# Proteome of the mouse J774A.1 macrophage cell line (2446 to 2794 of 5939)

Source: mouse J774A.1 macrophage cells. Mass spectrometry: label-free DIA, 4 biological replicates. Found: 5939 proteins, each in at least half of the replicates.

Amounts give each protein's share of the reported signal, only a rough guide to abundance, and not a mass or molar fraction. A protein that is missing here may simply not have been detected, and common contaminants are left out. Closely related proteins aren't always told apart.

2446. Ldlr — 33 ppm
2447. Ccdc43 — 33 ppm
2448. Tor1b — 33 ppm
2449. Utp25 — 33 ppm
2450. Ythdf2 — 33 ppm
2451. Polr1d — 33 ppm
2452. Ap1s1 — 33 ppm
2453. Mrpl34 — 33 ppm
2454. Mrps10 — 33 ppm
2455. Nup58 — 33 ppm
2456. Eno3 — 33 ppm
2457. Slc7a1 — 32 ppm
2458. Oas1a — 32 ppm
2459. Gcsh — 32 ppm
2460. Cisd1 — 32 ppm
2461. Rufy1 — 32 ppm
2462. Cyp20a1 — 32 ppm
2463. Mrps31 — 32 ppm
2464. Ca2 — 32 ppm
2465. Capn1 — 32 ppm
2466. Ddx31 — 32 ppm
2467. Fn1 — 32 ppm
2468. Pola1 — 32 ppm
2469. Aldh3b1 — 32 ppm
2470. Ube3a — 32 ppm
2471. Gmppb — 32 ppm
2472. Tmem209 — 32 ppm
2473. Polr1f — 32 ppm
2474. Fmc1 — 32 ppm
2475. Nipbl — 32 ppm
2476. Gorasp2 — 32 ppm
2477. Ccdc134 — 32 ppm
2478. Ppm1b — 32 ppm
2479. Tsnax — 32 ppm
2480. Vma12 — 32 ppm
2481. Chd1 — 32 ppm
2482. Mrpl32 — 32 ppm
2483. Dnajc10 — 32 ppm
2484. Plxna1 — 32 ppm
2485. Chmp3 — 32 ppm
2486. Mrpl55 — 32 ppm
2487. Rab9a — 32 ppm
2488. Mkln1 — 32 ppm
2489. Pmm2 — 32 ppm
2490. Atl3 — 32 ppm
2491. Stx8 — 32 ppm
2492. Rnf13 — 32 ppm
2493. Vti1a — 32 ppm
2494. Acaca — 31 ppm
2495. Gpatch4 — 31 ppm
2496. Mcat — 31 ppm
2497. Surf1 — 31 ppm
2498. Nploc4 — 31 ppm
2499. Polr1a — 31 ppm
2500. Ero1b — 31 ppm
2501. Vat1 — 31 ppm
2502. Dimt1 — 31 ppm
2503. Tamm41 — 31 ppm
2504. Dgkz — 31 ppm
2505. Ndufb8 — 31 ppm
2506. Sccpdh — 31 ppm
2507. Ube2g2 — 31 ppm
2508. Rbm19 — 31 ppm
2509. Gnas — 31 ppm
2510. Isg20l2 — 31 ppm
2511. Dctn1 — 31 ppm
2512. Zc3h14 — 31 ppm
2513. Sntb2 — 31 ppm
2514. Vmp1 — 31 ppm
2515. Ncaph — 31 ppm
2516. Ppp1r12a — 31 ppm
2517. Ezh1/Ezh2 — 31 ppm
2518. Yipf3 — 31 ppm
2519. Rad51ap1 — 31 ppm
2520. Nrf1 — 31 ppm
2521. Plcb3 — 31 ppm
2522. Pgm2 — 31 ppm
2523. Ccdc93 — 31 ppm
2524. Copg2 — 31 ppm
2525. Yars2 — 31 ppm
2526. Abcc1 — 31 ppm
2527. Prkar2a — 31 ppm
2528. Uba3 — 31 ppm
2529. Rps6ka1 — 31 ppm
2530. Dync1li2 — 31 ppm
2531. Myo5a — 31 ppm
2532. Smpd4 — 31 ppm
2533. Rfk — 31 ppm
2534. Slc11a2 — 31 ppm
2535. Kiaa2013 — 31 ppm
2536. Smap1 — 31 ppm
2537. Wdhd1 — 31 ppm
2538. Ptgr2 — 31 ppm
2539. Bphl — 31 ppm
2540. Cnot3 — 30 ppm
2541. D17h6s53e — 30 ppm
2542. Eps15l1 — 30 ppm
2543. Mpc2 — 30 ppm
2544. Ndufa5 — 30 ppm
2545. Gatd1 — 30 ppm
2546. Stxbp3 — 30 ppm
2547. Prcp — 30 ppm
2548. Pigt — 30 ppm
2549. Eif2b2 — 30 ppm
2550. Rpia — 30 ppm
2551. Prpsap2 — 30 ppm
2552. Decr2 — 30 ppm
2553. Itga4 — 30 ppm
2554. Renbp — 30 ppm
2555. Dpp7 — 30 ppm
2556. Rbm10 — 30 ppm
2557. Cnot1 — 30 ppm
2558. Slc27a4 — 30 ppm
2559. Rcor1 — 30 ppm
2560. Rbbp5 — 30 ppm
2561. Cox6a1 — 30 ppm
2562. Pex14 — 30 ppm
2563. Huwe1 — 30 ppm
2564. Zfpl1 — 30 ppm
2565. Map1lc3a/Map1lc3b — 30 ppm
2566. Rpap3 — 30 ppm
2567. Nol9 — 30 ppm
2568. Slc12a9 — 30 ppm
2569. Palld — 30 ppm
2570. Myo18a — 30 ppm
2571. Impa2 — 30 ppm
2572. Riox2 — 30 ppm
2573. Marcksl1 — 30 ppm
2574. Creb1 — 30 ppm
2575. Nek9 — 30 ppm
2576. Ilk — 30 ppm
2577. Nrm — 30 ppm
2578. Nup188 — 29 ppm
2579. Msmo1 — 29 ppm
2580. Daglb — 29 ppm
2581. Trmt1 — 29 ppm
2582. Adi1 — 29 ppm
2583. Meaf6 — 29 ppm
2584. Vav3 — 29 ppm
2585. Spi1 — 29 ppm
2586. Gpd1l — 29 ppm
2587. Ndufb5 — 29 ppm
2588. St3gal5 — 29 ppm
2589. Slc2a6 — 29 ppm
2590. Zc3h13 — 29 ppm
2591. Lactb — 29 ppm
2592. Napg — 29 ppm
2593. Spag9 — 29 ppm
2594. Nipsnap3b — 29 ppm
2595. Slc25a45 — 29 ppm
2596. Pold3 — 29 ppm
2597. Tap1 — 29 ppm
2598. Pls3 — 29 ppm
2599. Ctbs — 29 ppm
2600. Vamp4 — 29 ppm
2601. Ndufaf3 — 29 ppm
2602. Sephs1 — 29 ppm
2603. Ppp1r10 — 29 ppm
2604. Itgav — 29 ppm
2605. Trappc1 — 29 ppm
2606. Ebp — 29 ppm
2607. Vps16 — 29 ppm
2608. Impdh1 — 29 ppm
2609. Gmip — 29 ppm
2610. Bag2 — 29 ppm
2611. Vta1 — 29 ppm
2612. Ttn — 29 ppm, seen in 2 of 4
2613. Mepce — 29 ppm
2614. Tmem160 — 29 ppm
2615. Nup62 — 29 ppm
2616. Abcb6 — 29 ppm
2617. Icam1 — 29 ppm
2618. Glmp — 29 ppm
2619. Aurkaip1 — 29 ppm
2620. Dhx33 — 29 ppm
2621. Chek1 — 29 ppm
2622. Anln — 29 ppm
2623. Eif2b4 — 29 ppm
2624. Pdcd6 — 29 ppm
2625. Birc6 — 29 ppm
2626. Mlkl — 28 ppm
2627. Sipa1 — 28 ppm
2628. Eif1 — 28 ppm
2629. Rbmx — 28 ppm
2630. Fam76b — 28 ppm
2631. Tbc1d5 — 28 ppm
2632. Rassf4 — 28 ppm
2633. Ndrg1 — 28 ppm
2634. Kcnab2 — 28 ppm
2635. Glipr1 — 28 ppm
2636. Apip — 28 ppm
2637. Dcun1d5 — 28 ppm
2638. Dhx8 — 28 ppm
2639. Ppwd1 — 28 ppm
2640. Brd1 — 28 ppm
2641. H6pd — 28 ppm
2642. Dip2b — 28 ppm
2643. Ssr4 — 28 ppm
2644. Ccnd1 — 28 ppm
2645. Prmt3 — 28 ppm
2646. Zmat2 — 28 ppm
2647. Ranbp10 — 28 ppm
2648. Ttc27 — 28 ppm
2649. Stag1 — 28 ppm
2650. Mix23 — 28 ppm
2651. Mrps18a — 28 ppm
2652. Usp15 — 28 ppm
2653. Ilkap — 28 ppm
2654. Ensa — 28 ppm
2655. Ube2d3 — 28 ppm
2656. Mcu — 28 ppm
2657. Plaa — 28 ppm
2658. Cdk6 — 27 ppm
2659. Dcun1d1 — 27 ppm
2660. Ctdspl2 — 27 ppm
2661. Mafg — 27 ppm
2662. Cstf3 — 27 ppm
2663. Rbm47 — 27 ppm
2664. Git2 — 27 ppm
2665. Ciao2a — 27 ppm
2666. Washc1 — 27 ppm
2667. Wbp2 — 27 ppm
2668. Cbr4 — 27 ppm
2669. Nek7 — 27 ppm
2670. Aco1 — 27 ppm
2671. IntS13 — 27 ppm
2672. Trappc2l — 27 ppm
2673. Casp6 — 27 ppm
2674. Ctu2 — 27 ppm
2675. Gga2 — 27 ppm
2676. Runx1 — 27 ppm
2677. Arl6ip6 — 27 ppm
2678. Alkbh5 — 27 ppm
2679. Rbm26 — 27 ppm
2680. Milr1 — 27 ppm
2681. Cers6 — 27 ppm
2682. Ptprj — 27 ppm
2683. Erlin1 — 27 ppm
2684. Usp19 — 27 ppm
2685. Grsf1 — 27 ppm
2686. Nisch — 27 ppm
2687. Sppl2a — 27 ppm
2688. Rcn1 — 27 ppm
2689. Gpkow — 27 ppm
2690. Cpox — 27 ppm
2691. Tsg101 — 27 ppm
2692. Lsm3 — 27 ppm
2693. Cdc40 — 27 ppm
2694. Q3UE31 Uncharacterized protein KIAA0930 homolog — 27 ppm
2695. Babam1 — 27 ppm
2696. Gak — 27 ppm
2697. Cbr3 — 27 ppm, seen in 3 of 4
2698. Pold2 — 27 ppm
2699. Thoc7 — 27 ppm
2700. Fbxo28 — 27 ppm
2701. Abhd11 — 27 ppm
2702. Gipc1 — 27 ppm
2703. Scaf1 — 27 ppm
2704. Tfip11 — 27 ppm
2705. Trappc4 — 27 ppm
2706. Ppp2r5c — 27 ppm
2707. Srxn1 — 27 ppm
2708. Pcca — 27 ppm
2709. Eml4 — 27 ppm
2710. Stat6 — 27 ppm
2711. Gosr2 — 27 ppm
2712. Zfp36l2 — 27 ppm
2713. Fcho2 — 26 ppm
2714. Dido1 — 26 ppm
2715. Mettl16 — 26 ppm
2716. Rpp25l — 26 ppm
2717. Sgta — 26 ppm
2718. Dlgap5 — 26 ppm
2719. Rad18 — 26 ppm
2720. Ndufaf2 — 26 ppm
2721. Tns3 — 26 ppm
2722. Nle1 — 26 ppm
2723. Elp3 — 26 ppm
2724. Rnaset2a/Rnaset2b — 26 ppm
2725. Nmd3 — 26 ppm
2726. Mrpl35 — 26 ppm
2727. Lsm12 — 26 ppm
2728. Wdr33 — 26 ppm
2729. Eif2b5 — 26 ppm
2730. Itpr3 — 26 ppm
2731. Snx8 — 26 ppm
2732. Mrps2 — 26 ppm
2733. Clec4e — 26 ppm
2734. Pym1 — 26 ppm
2735. Isy1 — 26 ppm
2736. Heatr3 — 26 ppm
2737. Rnf40 — 26 ppm
2738. Sec23a — 26 ppm
2739. Gas7 — 26 ppm
2740. Elmo2 — 26 ppm
2741. Prc1 — 26 ppm
2742. Hgs — 26 ppm
2743. Pdlim4 — 26 ppm
2744. Vcpip1 — 26 ppm
2745. Cebpe — 26 ppm
2746. Smndc1 — 26 ppm
2747. C3 — 26 ppm
2748. Cttnbp2nl — 26 ppm
2749. Bckdhb — 26 ppm
2750. Svil — 26 ppm
2751. Poglut1 — 26 ppm
2752. Mtatp8 — 26 ppm
2753. Dars2 — 26 ppm
2754. Opa1 — 26 ppm
2755. Man1a2 — 26 ppm
2756. Spryd7 — 26 ppm
2757. Bud23 — 26 ppm
2758. Brcc3 — 26 ppm
2759. Kif2a — 26 ppm
2760. Nusap1 — 26 ppm
2761. Esf1 — 26 ppm
2762. Tgfb1 — 26 ppm
2763. Ppp6r3 — 26 ppm
2764. Tacc1 — 26 ppm
2765. Pxn — 26 ppm
2766. Prp4k — 26 ppm
2767. Urod — 26 ppm
2768. Mrpl12 — 25 ppm
2769. Nom1 — 25 ppm
2770. Nxt1 — 25 ppm
2771. Rragc — 25 ppm
2772. Ifi35 — 25 ppm
2773. Peds1 — 25 ppm
2774. Sec16a — 25 ppm
2775. Nsd2 — 25 ppm
2776. Washc4 — 25 ppm
2777. Chchd6 — 25 ppm
2778. Ecsit — 25 ppm
2779. Hck — 25 ppm
2780. Gfpt1 — 25 ppm
2781. Slc31a1 — 25 ppm
2782. Cd180 — 25 ppm
2783. Mrpl20 — 25 ppm
2784. Gk — 25 ppm
2785. Aspscr1 — 25 ppm
2786. Bmp2k — 25 ppm
2787. Wdfy2 — 25 ppm
2788. Tbcc — 25 ppm
2789. Nabp2 — 25 ppm
2790. Tbl2 — 25 ppm
2791. Dynlrb1 — 25 ppm
2792. Tanc1 — 25 ppm
2793. Tbc1d23 — 25 ppm
2794. Map2k2 — 25 ppm